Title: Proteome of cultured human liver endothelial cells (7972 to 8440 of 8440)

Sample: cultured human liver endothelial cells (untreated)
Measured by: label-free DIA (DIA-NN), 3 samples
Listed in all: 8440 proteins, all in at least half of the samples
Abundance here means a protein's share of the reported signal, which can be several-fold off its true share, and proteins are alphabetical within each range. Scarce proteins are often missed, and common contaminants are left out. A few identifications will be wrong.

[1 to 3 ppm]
Symbol,Accession,Description
A4GALT,Q9NPC4,Lactosylceramide 4-alpha-galactosyltransferase
ACVR1B,P36896,Activin receptor type-1B
ADAMTSL4,Q6UY14,ADAMTS-like protein 4
ADCK5,Q3MIX3,Uncharacterized aarF domain-containing protein kinase 5
ADPRM,Q3LIE5,Manganese-dependent ADP-ribose/CDP-alcohol diphosphatase
AGAP1,Q9UPQ3,"Arf-GAP with GTPase, ANK repeat and PH domain-containing protein 1"
AGGF1,Q8N302,Angiogenic factor with G patch and FHA domains 1
AKIRIN2,Q53H80,Akirin-2
ANKRD46,Q86W74,Ankyrin repeat domain-containing protein 46
ANKRD49,Q8WVL7,Ankyrin repeat domain-containing protein 49
ARRDC3,Q96B67,Arrestin domain-containing protein 3
ATAD2,Q6PL18,ATPase family AAA domain-containing protein 2
ATL1,Q8WXF7,Atlastin-1
AZI2,Q9H6S1,5-azacytidine-induced protein 2
BBC3,Q9BXH1,"Bcl-2-binding component 3, isoforms 1/2"
BMP4,P12644,Bone morphogenetic protein 4
BRWD1,Q9NSI6,Bromodomain and WD repeat-containing protein 1
C4orf33,Q8N1A6,UPF0462 protein C4orf33
CAMKK1,Q8N5S9,Calcium/calmodulin-dependent protein kinase kinase 1
CD302,Q8IX05,CD302 antigen
CELSR1,Q9NYQ6,Cadherin EGF LAG seven-pass G-type receptor 1
CEND1,Q8N111,Cell cycle exit and neuronal differentiation protein 1
CEP350,Q5VT06,Centrosome-associated protein 350
CEP76,Q8TAP6,Centrosomal protein of 76 kDa
CHD9,Q3L8U1,Chromodomain-helicase-DNA-binding protein 9
CHN2,P52757,Beta-chimaerin
CNTROB,Q8N137,Centrobin
COQ10B,Q9H8M1,"Coenzyme Q-binding protein COQ10 homolog B, mitochondrial"
CORO2A,Q92828,Coronin-2A
CPS1,P31327,"Carbamoyl-phosphate synthase [ammonia], mitochondrial"
CPXM2,Q8N436,Inactive carboxypeptidase-like protein X2
DALRD3,Q5D0E6,DALR anticodon-binding domain-containing protein 3
DENND5B,Q6ZUT9,DENN domain-containing protein 5B
DGCR2,P98153,Integral membrane protein DGCR2/IDD
DIS3L,Q8TF46,DIS3-like exonuclease 1
DMAC1,Q96GE9,Distal membrane-arm assembly complex protein 1
DNAJC15,Q9Y5T4,DnaJ homolog subfamily C member 15
DYRK1B,Q9Y463,Dual specificity tyrosine-phosphorylation-regulated kinase 1B
EEF1AKMT2,Q5JPI9,EEF1A lysine methyltransferase 2
EID2,Q8N6I1,EP300-interacting inhibitor of differentiation 2
ENPP1,P22413,Ectonucleotide pyrophosphatase/phosphodiesterase family member 1
ENTPD4,Q9Y227,Ectonucleoside triphosphate diphosphohydrolase 4
ERN1,O75460,Serine/threonine-protein kinase/endoribonuclease IRE1
EZH1,Q92800,Histone-lysine N-methyltransferase EZH1
FAM111B,Q6SJ93,Serine protease FAM111B
FCHO1,O14526,F-BAR domain only protein 1
FEZ1,Q99689,Fasciculation and elongation protein zeta-1
FMNL1,O95466,Formin-like protein 1
FRAS1,Q86XX4,Extracellular matrix organizing protein FRAS1
FZD8,Q9H461,Frizzled-8
GATA4,P43694,Transcription factor GATA-4
GBP7/GBP4,Q8N8V2,Guanylate-binding protein 7
GLYCTK,Q8IVS8,Glycerate kinase
GON4L/YY1AP1,Q3T8J9,GON-4-like protein
GPBP1,Q86WP2,Vasculin
GPBP1L1,Q9HC44,Vasculin-like protein 1
HAL,P42357,Histidine ammonia-lyase
HMGXB3,Q12766,HMG domain-containing protein 3
HMGXB4,Q9UGU5,HMG domain-containing protein 4
IFNAR1,P17181,Interferon alpha/beta receptor 1
IL16,Q14005,Pro-interleukin-16
IL18R1,Q13478,Interleukin-18 receptor 1
INAFM2,P0DMQ5,Putative transmembrane protein INAFM2
JAK2,O60674,Tyrosine-protein kinase JAK2
KAT5,Q92993,Histone acetyltransferase KAT5
KCTD18,Q6PI47,BTB/POZ domain-containing protein KCTD18
KIF15,Q9NS87,Kinesin-like protein KIF15
KIF20A,O95235,Kinesin-like protein KIF20A
KIF22,Q14807,Kinesin-like protein KIF22
KLF12,Q9Y4X4,Krueppel-like factor 12
LCORL,Q8N3X6,Ligand-dependent nuclear receptor corepressor-like protein
LIPE,Q05469,Hormone-sensitive lipase
LMBRD2,Q68DH5,G-protein coupled receptor-associated protein LMBRD2
LRP6,O75581,Low-density lipoprotein receptor-related protein 6
MAGI3,Q5TCQ9,"Membrane-associated guanylate kinase, WW and PDZ domain-containing protein 3"
MAML2,Q8IZL2,Mastermind-like protein 2
MAP3K1,Q13233,Mitogen-activated protein kinase kinase kinase 1
MAP3K6,O95382,Mitogen-activated protein kinase kinase kinase 6
MAPK13,O15264,Mitogen-activated protein kinase 13
MAZ,P56270,Myc-associated zinc finger protein
MED26,O95402,Mediator of RNA polymerase II transcription subunit 26
MEGF9,Q9H1U4,Multiple epidermal growth factor-like domains protein 9
MEIS2,O14770,Homeobox protein Meis2
MFHAS1,Q9Y4C4,Malignant fibrous histiocytoma-amplified sequence 1
MFNG,O00587,"Beta-1,3-N-acetylglucosaminyltransferase manic fringe"
MIGA1,Q8NAN2,Mitoguardin 1
MILR1,Q7Z6M3,Allergin-1
MINDY2,Q8NBR6,Ubiquitin carboxyl-terminal hydrolase MINDY-2
MSL1,Q68DK7,Male-specific lethal 1 homolog
NDFIP1,Q9BT67,NEDD4 family-interacting protein 1
NDFIP2,Q9NV92,NEDD4 family-interacting protein 2
NDST2,P52849,Bifunctional heparan sulfate N-deacetylase/N-sulfotransferase 2
NIN,Q8N4C6,Ninein
NR2F6,P10588,Nuclear receptor subfamily 2 group F member 6
OCLN,Q16625,Occludin
OTUD1,Q5VV17,OTU domain-containing protein 1
OXNAD1,Q96HP4,Oxidoreductase NAD-binding domain-containing protein 1
PANK3,Q9H999,Pantothenate kinase 3
PCGF5,Q86SE9,Polycomb group RING finger protein 5
PDE10A,Q9Y233,"cAMP and cAMP-inhibited cGMP 3',5'-cyclic phosphodiesterase 10A"
PDK4,Q16654,"[Pyruvate dehydrogenase (acetyl-transferring)] kinase isozyme 4, mitochondrial"
PELI1,Q96FA3,E3 ubiquitin-protein ligase pellino homolog 1
PEX26,Q7Z412,Peroxisome assembly protein 26
PGF,P49763,Placenta growth factor
PITPNM3,Q9BZ71,Membrane-associated phosphatidylinositol transfer protein 3
PLEK2,Q9NYT0,Pleckstrin-2
PLEKHH3,Q7Z736,Pleckstrin homology domain-containing family H member 3
PPIP5K1,Q6PFW1,Inositol hexakisphosphate and diphosphoinositol-pentakisphosphate kinase 1
PRG4,Q92954,Proteoglycan 4
PROS1,P07225,Vitamin K-dependent protein S
PRR5L,Q6MZQ0,Proline-rich protein 5-like
PTPN6,P29350,Tyrosine-protein phosphatase non-receptor type 6
PTPRS,Q13332,Receptor-type tyrosine-protein phosphatase S
PUSL1,Q8N0Z8,tRNA pseudouridine synthase-like 1
QSER1,Q2KHR3,Glutamine and serine-rich protein 1
RAD51,Q06609,DNA repair protein RAD51 homolog 1
RAPGEF4,Q8WZA2,Rap guanine nucleotide exchange factor 4
RCBTB1,Q8NDN9,RCC1 and BTB domain-containing protein 1
REPS2,Q8NFH8,RalBP1-associated Eps domain-containing protein 2
REXO1,Q8N1G1,RNA exonuclease 1 homolog
RFFL,Q8WZ73,E3 ubiquitin-protein ligase rififylin
RFXAP,O00287,Regulatory factor X-associated protein
RGS17,Q9UGC6,Regulator of G-protein signaling 17
RHBDD3,Q9Y3P4,Rhomboid domain-containing protein 3
RTTN,Q86VV8,Rotatin
RWDD2B,P57060,RWD domain-containing protein 2B
SAC3D1,A6NKF1,SAC3 domain-containing protein 1
SDCCAG8,Q86SQ7,Serologically defined colon cancer antigen 8
SECISBP2,Q96T21,Selenocysteine insertion sequence-binding protein 2
SENP8,Q96LD8,Sentrin-specific protease 8
SEZ6L2,Q6UXD5,Seizure 6-like protein 2
SHCBP1,Q8NEM2,SHC SH2 domain-binding protein 1
SHROOM1,Q2M3G4,Protein Shroom1
SINHCAF,Q9NP50,SIN3-HDAC complex-associated factor
SLITRK4,Q8IW52,SLIT and NTRK-like protein 4
SMC1B,Q8NDV3,Structural maintenance of chromosomes protein 1B
SMIM7,Q9BQ49,Small integral membrane protein 7
SNCB,Q16143,Beta-synuclein
SNTB1,Q13884,Beta-1-syntrophin
SOWAHC,Q53LP3,Ankyrin repeat domain-containing protein SOWAHC
ST3GAL4,Q11206,"CMP-N-acetylneuraminate-beta-galactosamide-alpha-2,3-sialyltransferase 4"
STEAP1,Q9UHE8,STEAP1 protein
SYNPO2,Q9UMS6,Synaptopodin-2
TBXAS1,P24557,Thromboxane-A synthase
TCF7L1,Q9HCS4,Transcription factor 7-like 1
TGFBR3,Q03167,Transforming growth factor beta receptor type 3
TLE2,Q04725,Transducin-like enhancer protein 2
TLE4,Q04727,Transducin-like enhancer protein 4
TLK1,Q9UKI8,Serine/threonine-protein kinase tousled-like 1
TNFRSF14,Q92956,Tumor necrosis factor receptor superfamily member 14
TNFRSF1B,P20333,Tumor necrosis factor receptor superfamily member 1B
TNKS,O95271,Poly [ADP-ribose] polymerase tankyrase-1
TRAF1,Q13077,TNF receptor-associated factor 1
TRIM37,O94972,E3 ubiquitin-protein ligase TRIM37
TRIM68,Q6AZZ1,E3 ubiquitin-protein ligase TRIM68
TRMT13,Q9NUP7,tRNA:m(4)X modification enzyme TRM13 homolog
TRMT44,Q8IYL2,Probable tRNA (uracil-O(2)-)-methyltransferase
TTC39C,Q8N584,Tetratricopeptide repeat protein 39C
TTC8,Q8TAM2,Tetratricopeptide repeat protein 8
UBN2,Q6ZU65,Ubinuclein-2
USP18,Q9UMW8,Ubl carboxyl-terminal hydrolase 18
USP22,Q9UPT9,Ubiquitin carboxyl-terminal hydrolase 22
USP42,Q9H9J4,Ubiquitin carboxyl-terminal hydrolase 42
ZBTB1,Q9Y2K1,Zinc finger and BTB domain-containing protein 1
ZBTB20,Q9HC78,Zinc finger and BTB domain-containing protein 20
ZBTB38,Q8NAP3,Zinc finger and BTB domain-containing protein 38
ZFPM2,Q8WW38,Zinc finger protein ZFPM2
ZMYM1,Q5SVZ6,Zinc finger MYM-type protein 1
ZNF189,O75820,Zinc finger protein 189
ZNF276,Q8N554,Zinc finger protein 276
ZNF292,O60281,Zinc finger protein 292
ZNF358,Q9NW07,Zinc finger protein 358
ZNF608,Q9ULD9,Zinc finger protein 608
ZNF644,Q9H582,Zinc finger protein 644
ZNF646,O15015,Zinc finger protein 646
ZNF668,Q96K58,Zinc finger protein 668
ZNF8,P17098,Zinc finger protein 8

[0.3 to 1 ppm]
Gene,Accession,Name
ABCA2,Q9BZC7,ATP-binding cassette sub-family A member 2
ABCB11,O95342,Bile salt export pump
ABHD17C,Q6PCB6,Alpha/beta hydrolase domain-containing protein 17C
ABLIM2,Q6H8Q1,Actin-binding LIM protein 2
ACAP3,Q96P50,"Arf-GAP with coiled-coil, ANK repeat and PH domain-containing protein 3"
ADAMTS12,P58397,A disintegrin and metalloproteinase with thrombospondin motifs 12
ADAMTS9,Q9P2N4,A disintegrin and metalloproteinase with thrombospondin motifs 9
ADCY7,P51828,Adenylate cyclase type 7
ADIPOR1,Q96A54,Adiponectin receptor protein 1
AJUBA,Q96IF1,LIM domain-containing protein ajuba
AMD1,P17707,S-adenosylmethionine decarboxylase proenzyme
ANKRD10,Q9NXR5,Ankyrin repeat domain-containing protein 10
ANXA8L1,Q5VT79,Annexin A8-like protein 1
APOBEC3G,Q9HC16,DNA dC->dU-editing enzyme APOBEC-3G
APPBP2,Q92624,Amyloid protein-binding protein 2
AREL1,O15033,Apoptosis-resistant E3 ubiquitin protein ligase 1
ARHGAP4,P98171,Rho GTPase-activating protein 4
ARHGAP45,Q92619,Rho GTPase-activating protein 45
ARID4A,P29374,AT-rich interactive domain-containing protein 4A
ARMCX4,Q5H9R4,Armadillo repeat-containing X-linked protein 4
ASXL1,Q8IXJ9,Polycomb group protein ASXL1
ATAD2B,Q9ULI0,ATPase family AAA domain-containing protein 2B
ATG4C,Q96DT6,Cysteine protease ATG4C
ATP2B2,Q01814,Plasma membrane calcium-transporting ATPase 2
AURKA,O14965,Aurora kinase A
BATF2,Q8N1L9,Basic leucine zipper transcriptional factor ATF-like 2
BCL2L11,O43521,Bcl-2-like protein 11
BCL6B,Q8N143,B-cell CLL/lymphoma 6 member B protein
BICRA,Q9NZM4,BRD4-interacting chromatin-remodeling complex-associated protein
BLM,P54132,RecQ-like DNA helicase BLM
BLZF1,Q9H2G9,Golgin-45
BRMS1,Q9HCU9,Breast cancer metastasis-suppressor 1
BTBD1,Q9H0C5,BTB/POZ domain-containing protein 1
BTRC,Q9Y297,F-box/WD repeat-containing protein 1A
C15orf39,Q6ZRI6,Uncharacterized protein C15orf39
C16orf87,Q6PH81,UPF0547 protein C16orf87
C2CD3,Q4AC94,C2 domain-containing protein 3
C9orf72,Q96LT7,Guanine nucleotide exchange factor C9orf72
CA8,P35219,Carbonic anhydrase-related protein
CAMK1D,Q8IU85,Calcium/calmodulin-dependent protein kinase type 1D
CBX4,O00257,E3 SUMO-protein ligase CBX4
CCDC82,Q8N4S0,Coiled-coil domain-containing protein 82
CCNC,P24863,Cyclin-C
CCP110,O43303,Centriolar coiled-coil protein of 110 kDa
CDCA2,Q69YH5,Cell division cycle-associated protein 2
CDH6,P55285,Cadherin-6
CDKN1C,P49918,Cyclin-dependent kinase inhibitor 1C
CEP135,Q66GS9,Centrosomal protein of 135 kDa
CEP164,Q9UPV0,Centrosomal protein of 164 kDa
CEP89,Q96ST8,Centrosomal protein of 89 kDa
CFAP157,Q5JU67,Cilia- and flagella-associated protein 157
CFAP97,Q9P2B7,Cilia- and flagella-associated protein 97
CFB,P00751,Complement factor B
CKAP2,Q8WWK9,Cytoskeleton-associated protein 2
CKLF,Q9UBR5,Chemokine-like factor
CLMP,Q9H6B4,CXADR-like membrane protein
CNNM4,Q6P4Q7,Metal transporter CNNM4
CNTN3,Q9P232,Contactin-3
COA1,Q9GZY4,Cytochrome c oxidase assembly factor 1 homolog
COA8,Q96IL0,Cytochrome c oxidase assembly factor 8
CPT1C,Q8TCG5,Palmitoyl thioesterase CPT1C
CRACD,Q6ZU35,Capping protein-inhibiting regulator of actin dynamics
CRCP,O75575,DNA-directed RNA polymerase III subunit RPC9
CRY2,Q49AN0,Cryptochrome-2
CSPG4,Q6UVK1,Chondroitin sulfate proteoglycan 4
DDIT4,Q9NX09,DNA damage-inducible transcript 4 protein
DEAF1,O75398,Deformed epidermal autoregulatory factor 1 homolog
DISC1,Q9NRI5,Disrupted in schizophrenia 1 protein
DNAH8,Q96JB1,Dynein axonemal heavy chain 8
DUSP4,Q13115,Dual specificity protein phosphatase 4
DYNC2I2,Q96EX3,Cytoplasmic dynein 2 intermediate chain 2
DYNC2LI1,Q8TCX1,Cytoplasmic dynein 2 light intermediate chain 1
ELK4,P28324,ETS domain-containing protein Elk-4
ENTPD7,Q9NQZ7,Ectonucleoside triphosphate diphosphohydrolase 7
EPS8L1,Q8TE68,Epidermal growth factor receptor kinase substrate 8-like protein 1
ESRRA,P11474,Steroid hormone receptor ERR1
FAIM,Q9NVQ4,Fas apoptotic inhibitory molecule 1
FAM117A,Q9C073,Protein FAM117A
FAM118A,Q9NWS6,Protein FAM118A
FAM124A,Q86V42,Protein FAM124A
FAM193B,Q96PV7,Protein FAM193B
FAM76A,Q8TAV0,Protein FAM76A
FBRSL1,Q9HCM7,Fibrosin-1-like protein
FICD,Q9BVA6,Protein adenylyltransferase FICD
FIZ1,Q96SL8,Flt3-interacting zinc finger protein 1
FKBPL,Q9UIM3,FK506-binding protein-like
FOXO3,O43524,Forkhead box protein O3
GATA3,P23771,Trans-acting T-cell-specific transcription factor GATA-3
GDF6,Q6KF10,Growth/differentiation factor 6
GID4,Q8IVV7,Glucose-induced degradation protein 4 homolog
GJC1,P36383,Gap junction gamma-1 protein
GLDC,P23378,"Glycine dehydrogenase (decarboxylating), mitochondrial"
GRAMD2B,Q96HH9,GRAM domain-containing protein 2B
GRPEL2,Q8TAA5,"GrpE protein homolog 2, mitochondrial"
GTDC1,Q4AE62,tRNA-queuosine alpha-mannosyltransferase
HACD1,B0YJ81,Very-long-chain (3R)-3-hydroxyacyl-CoA dehydratase 1
HACD4,Q5VWC8,Very-long-chain (3R)-3-hydroxyacyl-CoA dehydratase 4
HELLS,Q9NRZ9,Lymphoid-specific helicase
HIVEP1,P15822,Zinc finger protein 40
HLA-F,P30511,"HLA class I histocompatibility antigen, alpha chain F"
HOMEZ,Q8IX15,Homeobox and leucine zipper protein Homez
HSPA12A,O43301,Heat shock 70 kDa protein 12A
HSPBAP1,Q96EW2,HSPB1-associated protein 1
IFI27,P40305,"Interferon alpha-inducible protein 27, mitochondrial"
IFRD1,O00458,Interferon-related developmental regulator 1
IFT46,Q9NQC8,Intraflagellar transport protein 46 homolog
IFT80,Q9P2H3,Intraflagellar transport protein 80 homolog
IGF1,P05019,Insulin-like growth factor 1
IKBKE,Q14164,Inhibitor of nuclear factor kappa-B kinase subunit epsilon
IL15RA,Q13261,Interleukin-15 receptor subunit alpha
ING2,Q9H160,Inhibitor of growth protein 2
INO80B,Q9C086,INO80 complex subunit B
INO80D,Q53TQ3,INO80 complex subunit D
ITGA9,Q13797,Integrin alpha-9
JAK3,P52333,Tyrosine-protein kinase JAK3
JAM2,P57087,Junctional adhesion molecule B
JOSD1,Q15040,Josephin-1
KCTD2,Q14681,BTB/POZ domain-containing protein KCTD2
KIF7,Q2M1P5,Kinesin-like protein KIF7
KITLG,P21583,Kit ligand
KLF2,Q9Y5W3,Krueppel-like factor 2
KLF6,Q99612,Krueppel-like factor 6
KLHL21,Q9UJP4,Kelch-like protein 21
KLHL24,Q6TFL4,Kelch-like protein 24
KMT2B,Q9UMN6,Histone-lysine N-methyltransferase 2B
KMT2C,Q8NEZ4,Histone-lysine N-methyltransferase 2C
LACC1,Q8IV20,Purine nucleoside phosphorylase LACC1
LCMT2,O60294,tRNA wybutosine-synthesizing protein 4
LCOR,Q96JN0,Ligand-dependent corepressor
LDLRAD3,Q86YD5,Low-density lipoprotein receptor class A domain-containing protein 3
LIFR,P42702,Leukemia inhibitory factor receptor
LIN37,Q96GY3,Protein lin-37 homolog
LMTK2,Q8IWU2,Serine/threonine-protein kinase LMTK2
LRIG2,O94898,Leucine-rich repeats and immunoglobulin-like domains protein 2
LRIG3,Q6UXM1,Leucine-rich repeats and immunoglobulin-like domains protein 3
LRRC58,Q96CX6,Leucine-rich repeat-containing protein 58
LRRC8B,Q6P9F7,Volume-regulated anion channel subunit LRRC8B
LYSMD1,Q96S90,LysM and putative peptidoglycan-binding domain-containing protein 1
MARK1,Q9P0L2,Serine/threonine-protein kinase MARK1
MASTL,Q96GX5,Serine/threonine-protein kinase greatwall
MBTD1,Q05BQ5,MBT domain-containing protein 1
MELK,Q14680,Maternal embryonic leucine zipper kinase
MFSD14B,Q5SR56,Hippocampus abundant transcript-like protein 1
MID2,Q9UJV3,Probable E3 ubiquitin-protein ligase MID2
MLLT10,P55197,Protein AF-10
MRNIP,Q6NTE8,MRN complex-interacting protein
MTF2,Q9Y483,Metal-response element-binding transcription factor 2
MTG2,Q9H4K7,Mitochondrial ribosome-associated GTPase 2
N4BP2,Q86UW6,NEDD4-binding protein 2
NABP1,Q96AH0,SOSS complex subunit B2
NCOA2,Q15596,Nuclear receptor coactivator 2
NCR3LG1,Q68D85,Natural cytotoxicity triggering receptor 3 ligand 1
NFIL3,Q16649,Nuclear factor interleukin-3-regulated protein
NPAT,Q14207,Protein NPAT
NR1H2,P55055,Oxysterols receptor LXR-beta
NSD1,Q96L73,"Histone-lysine N-methyltransferase, H3 lysine-36 specific"
ODC1,P11926,Ornithine decarboxylase
PAOX,Q6QHF9,Peroxisomal N(1)-acetyl-spermine/spermidine oxidase
PASK,Q96RG2,PAS domain-containing serine/threonine-protein kinase
PCDHB13,Q9Y5F0,Protocadherin beta-13
PCDHGA4,Q9Y5G9,Protocadherin gamma-A4
PCGF2,P35227,Polycomb group RING finger protein 2
PDE4B,Q07343,"3',5'-cyclic-AMP phosphodiesterase 4B"
PDGFRB,P09619,Platelet-derived growth factor receptor beta
PLCD4,Q9BRC7,"1-phosphatidylinositol 4,5-bisphosphate phosphodiesterase delta-4"
PLCL1,Q15111,Inactive phospholipase C-like protein 1
PLEKHA4,Q9H4M7,Pleckstrin homology domain-containing family A member 4
PLEKHG3,A1L390,Pleckstrin homology domain-containing family G member 3
PM20D2,Q8IYS1,Xaa-Arg dipeptidase
POLE,Q07864,DNA polymerase epsilon catalytic subunit A
PPP1R35,Q8TAP8,Protein phosphatase 1 regulatory subunit 35
PPP1R3B,Q86XI6,Protein phosphatase 1 regulatory subunit 3B
PRICKLE2,Q7Z3G6,Prickle-like protein 2
PROSER3,Q2NL68,Proline and serine-rich protein 3
PTPN18,Q99952,Tyrosine-protein phosphatase non-receptor type 18
R3HDM2,Q9Y2K5,R3H domain-containing protein 2
RASA2,Q15283,Ras GTPase-activating protein 2
RCBTB2,O95199,RCC1 and BTB domain-containing protein 2
REX1BD,Q96EN9,Required for excision 1-B domain-containing protein
RGMB,Q6NW40,Repulsive guidance molecule B
RHOBTB3,O94955,Rho-related BTB domain-containing protein 3
RIMKLB,Q9ULI2,Beta-citrylglutamate synthase B
RNF141,Q8WVD5,RING finger protein 141
RNF144B,Q7Z419,E3 ubiquitin-protein ligase RNF144B
RSBN1L,Q6PCB5,Lysine-specific demethylase RSBN1L
RUBCN,Q92622,Run domain Beclin-1-interacting and cysteine-rich domain-containing protein
SAMTOR,Q1RMZ1,S-adenosylmethionine sensor upstream of mTORC1
SCLT1,Q96NL6,Sodium channel and clathrin linker 1
SCUBE1,Q8IWY4,"Signal peptide, CUB and EGF-like domain-containing protein 1"
SCUBE3,Q8IX30,"Signal peptide, CUB and EGF-like domain-containing protein 3"
SEMA6A,Q9H2E6,Semaphorin-6A
SEMA7A,O75326,Semaphorin-7A
SENP7,Q9BQF6,Sentrin-specific protease 7
SESN1,Q9Y6P5,Sestrin-1
SFXN5,Q8TD22,Sideroflexin-5
SIPA1L2,Q9P2F8,Signal-induced proliferation-associated 1-like protein 2
SIRT1,Q96EB6,NAD-dependent protein deacetylase sirtuin-1
SKI,P12755,Ski oncogene
SLC22A23,A1A5C7,Solute carrier family 22 member 23
SLC22A4,Q9H015,Solute carrier family 22 member 4
SLC25A25,Q6KCM7,Mitochondrial adenyl nucleotide antiporter SLC25A25
SLC25A26,Q70HW3,Mitochondrial S-adenosylmethionine carrier protein
SLC35D2,Q76EJ3,Nucleotide sugar transporter SLC35D2
SLC37A1,P57057,Glucose-6-phosphate exchanger SLC37A1
SMARCD3,Q6STE5,SWI/SNF-related matrix-associated actin-dependent regulator of chromatin subfamily D member 3
SMIM11,P58511,Small integral membrane protein 11
SMUG1,Q53HV7,Single-strand selective monofunctional uracil DNA glycosylase
SMYD4,Q8IYR2,Protein-lysine N-methyltransferase SMYD4
SNAPC3,Q92966,snRNA-activating protein complex subunit 3
SNCAIP,Q9Y6H5,Synphilin-1
SOX13,Q9UN79,Transcription factor SOX-13
SPAG5,Q96R06,Sperm-associated antigen 5
SPICE1,Q8N0Z3,Spindle and centriole-associated protein 1
SPRING1,Q9H741,SREBP regulating gene protein
SSBP2,P81877,Single-stranded DNA-binding protein 2
ST3GAL5,Q9UNP4,"Lactosylceramide alpha-2,3-sialyltransferase"
STK35,Q8TDR2,Serine/threonine-protein kinase 35
SUSD1,Q6UWL2,Sushi domain-containing protein 1
SUV39H2,Q9H5I1,Histone-lysine N-methyltransferase SUV39H2
SYBU,Q9NX95,Syntabulin
TACC3,Q9Y6A5,Transforming acidic coiled-coil-containing protein 3
TCTN2,Q96GX1,Tectonic-2
THAP4,Q8WY91,Peroxynitrite isomerase THAP4
TICAM1,Q8IUC6,TIR domain-containing adapter molecule 1
TIFA,Q96CG3,TRAF-interacting protein with FHA domain-containing protein A
TINF2,Q9BSI4,TERF1-interacting nuclear factor 2
TMEM134,Q9H6X4,Transmembrane protein 134
TMEM147,Q9BVK8,BOS complex subunit TMEM147
TMEM39A,Q9NV64,Transmembrane protein 39A
TMEM62,Q0P6H9,Transmembrane protein 62
TNFRSF21,O75509,Tumor necrosis factor receptor superfamily member 21
TNRC18,O15417,Trinucleotide repeat-containing gene 18 protein
TOB2,Q14106,Protein Tob2
TOPORS,Q9NS56,E3 ubiquitin-protein ligase Topors
TPRN,Q4KMQ1,Taperin
TRAF3IP1,Q8TDR0,TRAF3-interacting protein 1
TRAF3IP2,O43734,E3 ubiquitin ligase TRAF3IP2
TRAF5,O00463,TNF receptor-associated factor 5
TRIM14,Q14142,Tripartite motif-containing protein 14
TRIM2,Q9C040,Tripartite motif-containing protein 2
TRMT2B,Q96GJ1,tRNA (uracil-5-)-methyltransferase homolog B
TSEN54,Q7Z6J9,tRNA-splicing endonuclease subunit Sen54
TUSC1,Q2TAM9,Tumor suppressor candidate gene 1 protein
TXNDC16,Q9P2K2,Thioredoxin domain-containing protein 16
TYSND1,Q2T9J0,Peroxisomal leader peptide-processing protease
TYW3,Q6IPR3,tRNA wybutosine-synthesizing protein 3 homolog
UBE2Q2,Q8WVN8,Ubiquitin-conjugating enzyme E2 Q2
UBOX5,O94941,RING finger protein 37
USP30,Q70CQ3,Ubiquitin carboxyl-terminal hydrolase 30
USP53,Q70EK8,Ubiquitin carboxyl-terminal hydrolase 53
UVSSA,Q2YD98,UV-stimulated scaffold protein A
VEGFC,P49767,Vascular endothelial growth factor C
WDCP,Q9H6R7,WD repeat and coiled-coil-containing protein
WDFY2,Q96P53,WD repeat and FYVE domain-containing protein 2
WDSUB1,Q8N9V3,"WD repeat, SAM and U-box domain-containing protein 1"
WHR1,P49842,Winged helix repair factor 1
YAE1,Q9NRH1,Protein YAE1 homolog
ZBTB7B,O15156,Zinc finger and BTB domain-containing protein 7B
ZBTB9,Q96C00,Zinc finger and BTB domain-containing protein 9
ZC3H3,Q8IXZ2,Zinc finger CCCH domain-containing protein 3
ZDHHC2,Q9UIJ5,Palmitoyltransferase ZDHHC2
ZFHX3,Q15911,Zinc finger homeobox protein 3
ZFYVE28,Q9HCC9,Lateral signaling target protein 2 homolog
ZMAT5,Q9UDW3,Zinc finger matrin-type protein 5
ZNF106,Q9H2Y7,Zinc finger protein 106
ZNF131,P52739,Zinc finger protein 131
ZNF195,O14628,Zinc finger protein 195
ZNF217,O75362,Zinc finger protein 217
ZNF267,Q14586,Zinc finger protein 267
ZNF277,Q9NRM2,Zinc finger protein 277
ZNF280D,Q6N043,Zinc finger protein 280D
ZNF324,O75467,Zinc finger protein 324A
ZNF407,Q9C0G0,Zinc finger protein 407
ZNF654,Q8IZM8,Zinc finger protein 654
ZNF771,Q7L3S4,Zinc finger protein 771
ZNF791,Q3KP31,Zinc finger protein 791
ZNG1A,Q9BRT8,Zinc-regulated GTPase metalloprotein activator 1A
ZNHIT1,O43257,Zinc finger HIT domain-containing protein 1
ZZZ3,Q8IYH5,ZZ-type zinc finger-containing protein 3

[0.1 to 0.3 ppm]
Gene,Accession,Protein name
ARSJ,Q5FYB0,Arylsulfatase J
CPXM1,Q96SM3,Probable carboxypeptidase X1
DOP1A,Q5JWR5,Protein DOP1A
E2F3,O00716,Transcription factor E2F3
FBLN5,Q9UBX5,Fibulin-5
MCRIP2,Q9BUT9,MAPK regulated corepressor interacting protein 2
MMS22L,Q6ZRQ5,Protein MMS22-like
RBL1,P28749,Retinoblastoma-like protein 1
SANBR,Q6NSI8,SANT and BTB domain regulator of class switch recombination
SBNO2,Q9Y2G9,Protein strawberry notch homolog 2
SREBF2,Q12772,Sterol regulatory element-binding protein 2
STK17B,O94768,Serine/threonine-protein kinase 17B
ZCCHC7,Q8N3Z6,Zinc finger CCHC domain-containing protein 7